== 2-oxoglutarate (2OG) and Fe(II)-dependent oxygenase superfamily protein (MZN1.11) in Arabidopsis thaliana ==

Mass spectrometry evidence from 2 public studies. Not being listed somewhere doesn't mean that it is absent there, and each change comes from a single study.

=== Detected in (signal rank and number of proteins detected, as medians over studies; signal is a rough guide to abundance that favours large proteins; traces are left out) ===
  seed	#4100 of 7800 (1 study)

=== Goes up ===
  Cvi-0 vs Col-0, imbibed seeds, polysomal fraction, in seeds of Arabidopsis thaliana accession Cvi-0 vs seeds of Arabidopsis thaliana accession Col-0: 5.5x (n=3)

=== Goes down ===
  imbibed (48 h) vs freshly harvested seeds, polysomal fraction, in seeds of Arabidopsis thaliana accession Col-0: 4.9x (n=3)